## Homo sapiens TIMM22 Mitochondrial import inner membrane translocase subunit Tim22

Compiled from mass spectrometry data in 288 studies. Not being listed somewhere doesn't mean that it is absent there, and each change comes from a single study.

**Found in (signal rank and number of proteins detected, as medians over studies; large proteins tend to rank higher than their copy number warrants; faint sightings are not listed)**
NCI-H660 cells  rank 1000 of 9500 (1 study)
Flp-In T-REx 293 cells  rank 1500 of 8300 (1 study)
blastocyst  rank 1600 of 5800 (1 study)
CD8+ T cells  rank 1200 of 2900 (1 study)
sperm  rank 1600 of 5000 (3 studies, 1400 to 3100)
patient-derived tumoroids  rank 1900 of 6600 (1 study)
iPSC-derived dopaminergic neurons  rank 2300 of 8800 (1 study)
H460 cells  rank 2100 of 6500 (1 study)
endothelial colony forming cells  rank 2400 of 8300 (1 study)
DKFZ-BT40 cells  rank 2000 of 5600 (1 study)
DKFZ-BT66 cells  rank 2000 of 5700 (1 study)
LNCaP cells  rank 2200 of 6600 (3 studies, 1500 to 2700)
brainstem  rank 1800 of 4000 (1 study)
chronic lymphocytic leukemia cells  rank 1800 of 4000 (2 studies, 1700 to 1900)
primary hepatocytes  rank 2100 of 5400 (2 studies, 1900 to 2200)
cardiac endothelial cells  rank 2600 of 8400 (1 study)
skeletal muscle  rank 1600 of 3100 (2 studies, 1300 to 1900)
H441 cells  rank 2500 of 7700 (2 studies, 2500 to 2600)
thoracic aorta  rank 2400 of 6800 (1 study)
colorectal adenoma  rank 2100 of 5200 (2 studies, 1500 to 2700)
skin  rank 2200 of 5400 (1 study)
CD4+ T cells  rank 2600 of 7700 (2 studies, 2000 to 3300)
BE(2)-C cells  rank 2600 of 7400 (1 study)
K562 cells  rank 2500 of 7100 (7 studies, 1700 to 3500)
2-cell embryo  rank 2300 of 6100 (1 study)
LGG275 astrocytoma cells  rank 2200 of 5300 (1 study)
MV4-11 cells  rank 2600 of 7400 (3 studies, 2200 to 4200)
Huh7 cells  rank 2700 of 7600 (7 studies, 1100 to 5900)
KM12 cells  rank 2300 of 5500 (2 studies, 2100 to 2600)
MEG-01 cells  rank 2700 of 7300 (2 studies, 2600 to 2900)
hepatocyte-like cells  rank 1800 of 3300 (1 study)
PC-3 cells  rank 2800 of 7200 (4 studies, 1700 to 5000)
blood outgrowth endothelial cells  rank 3000 of 8300 (1 study)
GP2d cells  rank 2800 of 6700 (1 study)
pluripotent stem cells  rank 2500 of 5600 (1 study)
iPSC-derived macrophages  rank 2900 of 7200 (2 studies, 2700 to 3000)
olfactory bulb  rank 2000 of 3300 (1 study)
prostate cancer cells  rank 3400 of 9600 (1 study)
kidney endothelial cells  rank 3200 of 8500 (1 study)
iPSC-derived neurons  rank 3000 of 7500 (4 studies, 990 to 3700)
aortic endothelial cells  rank 3300 of 8600 (1 study)
lung adenocarcinoma cells  rank 3000 of 7100 (2 studies, 2900 to 3100)
heart left ventricle  rank 2600 of 5500 (1 study)
breast  rank 3000 of 7300 (1 study)
CD8+ CAR-T cells  rank 2800 of 6400 (1 study)
PSN1 cells  rank 3400 of 8900 (1 study)
liver endothelial cells  rank 3400 of 8400 (1 study)
A431 cells  rank 2400 of 4400 (1 study)
brain endothelial cells  rank 3400 of 8500 (1 study)
SK-MEL-2 cells  rank 3000 of 6600 (1 study)
neural stem cells  rank 3400 of 8400 (2 studies, 2000 to 4800)
OMM2.3 cells  rank 2100 of 3300 (1 study)
imBMEP-A cells  rank 2200 of 3500 (1 study)
leukemic stem/progenitor cells  rank 3300 of 7800 (1 study)
mobilized peripheral blood CD34+ cells  rank 3400 of 8300 (1 study)
HepG2 cells  rank 3300 of 7800 (12 studies, middle half 2600 to 4100)
breast tumor  rank 2600 of 4600 (1 study)
cardiac organoids  rank 2700 of 5000 (2 studies, 1700 to 3600)
lung endothelial cells  rank 3500 of 8500 (1 study)
EA.hy926 cells  rank 3400 of 7900 (2 studies)
HUVEC  rank 3600 of 8900 (2 studies, 3100 to 4100)
THP-1 cells  rank 3000 of 6300 (2 studies, 2500 to 3600)
NCI-H2030 cells  rank 2900 of 5600 (2 studies, 2400 to 3300)
MCF-7 cells  rank 3400 of 7600 (8 studies, middle half 2600 to 4400)
22Rv1 cells  rank 3100 of 6300 (2 studies, 2600 to 3600)
heart  rank 2600 of 4300 (2 studies, 2500 to 2600)
T-REx-293 cells  rank 3700 of 8900 (1 study)
iPSC-derived cardioids  rank 2600 of 4600 (1 study)
MIA PaCa-2 cells  rank 3200 of 6800 (3 studies, 2100 to 3300)
HEK293T cells  rank 3300 of 7100 (12 studies, middle half 2600 to 3900)
skeletal muscle myotubes  rank 2300 of 3300 (1 study)
HCT116 cells  rank 3500 of 7700 (6 studies, 2600 to 6200)
SK-N-BE(2) cells  rank 3400 of 7600 (1 study)
HEK293 cells  rank 3400 of 7300 (18 studies, middle half 2900 to 3900)
liver  rank 3100 of 6100 (5 studies, 2800 to 4200)
neural progenitor cells  rank 3500 of 7500 (2 studies, 2300 to 4600)
dermal fibroblasts  rank 3500 of 7500 (2 studies, 2500 to 4500)
MDA-MB-231 cells  rank 3000 of 5300 (6 studies, 2200 to 5900)
bone marrow plasma cells  rank 2600 of 3900 (1 study)
THP-1 macrophages  rank 3100 of 5500 (2 studies, 2900 to 3300)
A1847 cells  rank 2800 of 4400 (1 study)
A2780 cells  rank 3700 of 7600 (2 studies, 3100 to 4200)
ovarian tumor  rank 4000 of 8900 (1 study)
skin organoid epidermis  rank 3600 of 7100 (1 study)
monocyte-derived macrophages  rank 3400 of 6300 (2 studies, 3200 to 3600)
cerebral organoids  rank 3700 of 7300 (2 studies, 2500 to 4900)
MM.1S cells  rank 3400 of 6100 (2 studies, 3100 to 3700)
iPSC-derived cardiomyocytes  rank 4600 of 11000 (1 study)
germinal vesicle oocytes  rank 3400 of 6000 (1 study)
induced pluripotent stem cells  rank 3900 of 7900 (5 studies, 2400 to 5200)
left ventricle  rank 3400 of 6200 (3 studies, 3300 to 3500)
DU145 cells  rank 3400 of 6200 (2 studies, 3400 to 3500)
AC16 cells  rank 3500 of 6500 (2 studies, 2900 to 4100)
U-87 MG cells  rank 3900 of 7900 (2 studies, 3000 to 4800)
A549 cells  rank 3900 of 7900 (9 studies, middle half 2500 to 4000)
trophectoderm-like cells  rank 4100 of 8600 (1 study)
right atrium  rank 3200 of 5300 (1 study)
MelJuSo cells  rank 3600 of 6700 (1 study)
glioblastoma  rank 4100 of 8300 (2 studies, 3400 to 4800)
A549 cells (Homo sapiens with Influenza A virus)  rank 4200 of 8600 (3 studies, 3800 to 5600)
A375 cells  rank 4000 of 8000 (3 studies, 3800 to 4400)
prostate cancer organoids  rank 3800 of 7100 (1 study)
HAP1 cells  rank 3800 of 7100 (6 studies, 2300 to 5000)
NCI-H1975 cells  rank 4100 of 7900 (1 study)
AGS cells  rank 3700 of 6500 (2 studies, 3500 to 3900)
HEK293 Flp-In cells  rank 4200 of 8400 (1 study)
liver metastasis  rank 3900 of 7000 (1 study)
OV231 cells  rank 4000 of 7200 (1 study)
MCF10A cells  rank 4000 of 7300 (4 studies, 2400 to 5300)
OPM-2 cells  rank 4300 of 8100 (1 study)
pericytes  rank 3800 of 6500 (1 study)
LP-1 cells  rank 4300 of 8100 (1 study)
HT-1080 cells  rank 4300 of 8200 (3 studies, 2900 to 5400)
Panc 10.05 cells  rank 3500 of 5500 (1 study)
HFFF-TERT fibroblasts (Homo sapiens with Human betaherpesvirus 5)  rank 4200 of 7800 (1 study)
hepatocytes  rank 3500 of 5200 (2 studies, 3300 to 3600)
LPS141 cells  rank 3900 of 6600 (1 study)
SW1463 cells  rank 4500 of 8600 (1 study)
A673 cells  rank 3800 of 6300 (1 study)
left atrium  rank 3500 of 5300 (1 study)
Panc-1 cells  rank 4100 of 7200 (4 studies, 3500 to 5400)
placenta barrier model  rank 4100 of 7000 (1 study)
colorectal tumor  rank 4400 of 8000 (2 studies, 3500 to 5200)
proximal tubular epithelial cells  rank 3900 of 6400 (1 study)
anterior lens capsule  rank 3600 of 5500 (1 study)
Jurkat cells  rank 4300 of 7500 (5 studies, 3900 to 5300)
BLM cells  rank 4400 of 7700 (1 study)
fibroblasts (Homo sapiens with Human betaherpesvirus 5)  rank 4100 of 6900 (1 study)
kidney cortex  rank 3900 of 6200 (1 study)
skin tumor  rank 4000 of 6500 (1 study)
Calu-3 cells  rank 4400 of 7400 (2 studies, 4000 to 4700)
U937 cells  rank 4100 of 6400 (1 study)
induced hepatocytes  rank 3900 of 5900 (1 study)
Calu-3 cells (Homo sapiens with Severe acute respiratory syndrome coronavirus 2)  rank 4500 of 7500 (2 studies, 4200 to 4700)
WM239A cells  rank 4300 of 7100 (1 study)
SW1990 cells  rank 4400 of 7000 (1 study)
pericytes (Homo sapiens with Human immunodeficiency virus 1 with Severe acute respiratory syndrome coronavirus 2)  rank 4200 of 6500 (1 study)
prefrontal cortex  rank 4900 of 8500 (1 study)
SUM159PT cells  rank 4500 of 7200 (1 study)
MOLT-4 cells  rank 4200 of 6100 (1 study)
SH-SY5Y cells  rank 4600 of 7500 (4 studies, 2900 to 4900)
Huh7 cells (Homo sapiens with Severe acute respiratory syndrome coronavirus 2)  rank 4700 of 7600 (1 study)
SW620 cells  rank 4600 of 7200 (2 studies, 3800 to 5400)
Ramos cells  rank 4400 of 6600 (1 study)
U2OS cells  rank 4700 of 7600 (3 studies, 4000 to 5200)
U1 cells (Homo sapiens with Human immunodeficiency virus 1)  rank 4400 of 6400 (1 study)
synovial membrane  rank 4600 of 7000 (1 study)
Caco-2 cells  rank 4700 of 7400 (1 study)
SK-MEL-147 cells  rank 4900 of 8000 (1 study)
SNU-C5 cells (Homo sapiens with Escherichia coli)  rank 5300 of 9100 (1 study)
293T cells (Homo sapiens with Severe acute respiratory syndrome coronavirus 2)  rank 4900 of 7600 (1 study)
pericytes (Homo sapiens with Severe acute respiratory syndrome coronavirus 2)  rank 4500 of 6500 (1 study)
MDA-MB-468 cells  rank 5800 of 11000 (1 study)
SNU-C5 cells  rank 5000 of 8000 (1 study)
articular chondrocytes  rank 4800 of 7200 (1 study)
Caco-2 cells (Homo sapiens with Severe acute respiratory syndrome coronavirus 2)  rank 4800 of 7400 (1 study)
SU.86.86 cells  rank 5000 of 7900 (1 study)
iPSC-derived astrocytes  rank 4600 of 6800 (2 studies)
293T cells  rank 4900 of 7600 (1 study)
THP-1 macrophages (Homo sapiens with Vaccinia virus)  rank 4900 of 7200 (1 study)
1321N1 cells  rank 6000 of 11000 (1 study)
BT-549 cells  rank 4800 of 7000 (1 study)
fibroblasts  rank 5000 of 7200 (2 studies, 4700 to 5200)
KYSE-270 cells  rank 5500 of 8300 (1 study)
SW480 cells  rank 5400 of 7900 (3 studies, 2300 to 5500)
cultured cancer cells  rank 5700 of 8300 (1 study)
BT-20 cells  rank 5600 of 8100 (1 study)
lentoid bodies  rank 5900 of 8700 (1 study)
Merkel cell carcinoma xenograft tumor (Homo sapiens with Mus musculus)  rank 6600 of 11000 (1 study)
LS180 cells  rank 6700 of 11000 (1 study)
embryoid bodies  rank 6600 of 9500 (1 study)

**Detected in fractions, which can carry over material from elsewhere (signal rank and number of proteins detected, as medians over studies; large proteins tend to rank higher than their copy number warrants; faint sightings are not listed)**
K562 cells, mitochondria  rank 440 of 3100 (1 study)
K562 cells, mitochondria insoluble fraction  rank 420 of 2700 (1 study)
HEK293T cells, mitochondria  rank 480 of 2800 (3 studies, 380 to 660)
SK-N-AS cells, plasma membrane  rank 740 of 4400 (1 study)
U2OS cells, mitochondrial membranes  rank 830 of 3600 (1 study)
induced pluripotent stem cells, mitochondria-enriched membranes  rank 800 of 3300 (1 study)
neuroblastoma xenograft, plasma membrane  rank 950 of 4500 (1 study)
U2OS cells, mitochondria-enriched membranes  rank 910 of 3900 (1 study)
SK-N-BE(2)-C cells, plasma membrane  rank 1100 of 4900 (1 study)
SH-SY5Y cells, plasma membrane  rank 1300 of 4600 (1 study)

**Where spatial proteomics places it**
mitochondrion  NCI-H1568 cells, NCI-H1975 cells, NCI-H2009 cells, NCI-H727 cells, Flp-In 293 cells, U2OS cells, HEK293 cells, A549 cells
mitochondrial membrane  HCC827 cells, MCF7 cells, NCI-H322 cells, U251 cells

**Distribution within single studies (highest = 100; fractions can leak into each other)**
bone cancer cell lines 100, prostate cancer cell lines 85, endometrium cancer cell lines 77, liver cancer cell lines 77, down to kidney cancer cell lines 36
SK-BR-3 cells 100, LCC2 cells 95, BT-549 cells 81, MCF7 cells 70, down to HCC70 cells 51
MN-60 cells 100, Kasumi-10 cells 99, COG-LL-355h cells 82, TMD5 cells 81, down to HPB-ALL cells 36
NCI-H1975 cells 100, MCF7 cells 99, K562 cells 95, NCI-H2030 cells 84, down to A431 cells 23
PH5CM-LTb1 cells 100, PH5CH-LTm cells 84, Hep3B cells 70, PH5CH cells 62, down to HLF cells 34
fractions of MDA-MB-231 cells: motile vesicles 100, blebbisomes 70, large extracellular vesicles 31, small extracellular vesicles 1

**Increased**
human A1847 ovarian cancer cells; thalidomide-degrader-resistant vs parental: 1.6-fold (n=4)
human bone marrow-derived mesenchymal stromal cells expanded in culture; adipogenic differentiation (14 days) vs undifferentiated: 2.8-fold (n=5)
10-week cortical organoids differentiated from human induced pluripotent stem cells vs human induced pluripotent stem cells (UCLiOO017-A-1 line); cortical organoids (IDMA medium) vs undifferentiated iPSCs: quantified only in IDMA organoid (n=3)
cultured human cells; FBL knockdown vs scrambled control, 96 h: 1.3-fold (n=3)
adipocytes differentiated in culture from stromal vascular fraction cells of human subcutaneous adipose tissue; rosiglitazone vs solvent control: 3.2-fold (n=7)
laser-microdissected epithelial cells from human fallopian tube lesions and high-grade serous carcinoma; STIL vs FOXJ1-negative epithelium: 1.5-fold (n=8)
human HEK293 wild-type cells; hypoxia (1% O2, 1 week) vs normoxia (21% O2): 2.2-fold (n=3)
human HMC3 microglial cells; narciclasine (24 h) vs DMSO: 1.5-fold (n=3)
proliferative early-passage human IMR90 lung fibroblasts; Inflachromene (5 days) vs untreated: 1.6-fold (n=3)
human iPSC-derived cells carrying doxycycline-inducible NGN2, cultured feeder-free; day 14 of neuronal induction vs undifferentiated iPSCs: 1.8-fold (n=3)
human KOLF2.1J iPSCs differentiated into neurons in culture; day 28 of neuronal differentiation vs undifferentiated iPSCs: 1.6-fold (n=5)
human Ff-I01 iPSCs differentiated into hepatocyte-like cells in 2D culture; day 7 of differentiation vs day 0 iPSCs: 1.6-fold (n=3)
human Ff-I01 iPSCs differentiated into hepatocyte-like cells in 2D culture; day 11 of differentiation vs day 0 iPSCs: 1.5-fold (n=3)
human Ff-I01 iPSCs differentiated into hepatocyte-like cells in 2D culture; day 13 of differentiation vs day 0 iPSCs: 1.7-fold (n=3)
human Ff-I01 iPSCs differentiated into hepatocyte-like cells in 2D culture; day 17 of differentiation vs day 0 iPSCs: 3.2-fold (n=2)
human Ff-I01 iPSCs differentiated into hepatocyte-like cells in 2D culture; day 21 of differentiation vs day 0 iPSCs: 2.8-fold (n=3)
human ReNcell neural stem cells differentiated into neurons; day 18 vs day 0 of neuronal induction, 2D culture: 1.6-fold (n=2)
human ReNcell neural stem cells differentiated into neurons; day 8 vs day 0 of neuronal induction, 3D culture: 1.5-fold (n=2)
human ReNcell neural stem cells differentiated into neurons; day 18 vs day 0 of neuronal induction, 3D culture: 1.5-fold (n=2)
human SH-SY5Y neuroblastoma cells; retinoic acid in 10% FBS for 6 days vs undifferentiated: 2.1-fold (n=3)
human SH-SY5Y neuroblastoma cells; retinoic acid then retinoic acid plus TPA in 3% FBS for 6 days vs undifferentiated: 1.8-fold (n=3)
PMA-differentiated human THP-1 macrophages vs human THP-1 cells; PMA-differentiated M0 macrophages vs undifferentiated THP-1 monocytes: 2.4-fold (n=3)

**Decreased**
human 22Rv1 prostate cancer cells vs human RWPE-1 benign prostate epithelial cells; 22Rv1 prostate cancer cells vs benign RWPE-1 cells, both in MEM: 1.9-fold (n=3)
human A375 melanoma cells; riboflavin-deficient vs 1 µM riboflavin medium, 144 h: 1.6-fold (n=5)
human C3A hepatocellular carcinoma cells; 3D culture vs 2D culture: 1.5-fold (n=3)
cultured human cells; covalent PIN1 inhibitor CL71 vs DMSO: 1.3-fold (n=2)
human HEK293T cells; chronic heat stress 39 °C for 4 days vs 37 °C, Hsp90β knockout: 1.7-fold (n=3)
patient-derived organoids from metastatic prostate cancer (line B110L); olaparib plus abiraterone (24 h) vs untreated: 1.8-fold (n=2)
human RD-ES Ewing sarcoma cells with doxycycline-inducible EWSR1-FLI1 shRNA; doxycycline-induced EWSR1-FLI1 knockdown vs untreated: 1.6-fold (n=3)

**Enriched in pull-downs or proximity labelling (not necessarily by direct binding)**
anti-FLAG pull-downs from mitochondria of human HEK293T cells; TOMM22-FLAG pull-down vs empty vector pull-down: 2.6-fold (n=4)
anti-FLAG pull-downs from mitochondria of human HEK293T cells; TOMM22-FLAG pull-down vs empty vector pull-down, both after tBu-PhoX crosslinking: 3.4-fold (n=5)
biotin-azide Neutravidin pull-downs of photo-crosslinked probe-labelled proteins from human SJSA-1 cells; OB-b3 probe (1 µM) vs null probe (20 µM): quantified only in OB-b3 probe (n=4)
biotin-azide Neutravidin pull-downs of photo-crosslinked probe-labelled proteins from human SJSA-1 cells; OP-1 probe (10 µM) vs null probe (20 µM): quantified only in OP-1 probe (n=4)
biotin-azide Neutravidin pull-downs of photo-crosslinked probe-labelled proteins from human SJSA-1 cells; PP-2 probe (5 µM) vs null probe (20 µM): quantified only in PP-2 probe (n=4)

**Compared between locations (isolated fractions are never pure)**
Homo sapiens CD4+ T cells; membrane/organelle fraction vs cytosol, resting cells: 7.4-fold higher (n=3)
Homo sapiens iPSC-derived cortical neurons; neurites vs somata, wild-type ZNF804A: 1.7-fold lower (n=5)
extracellular vesicles from human MDA-MB-231 breast cancer cells; MoVes vs small EVs: 430-fold higher (n=3)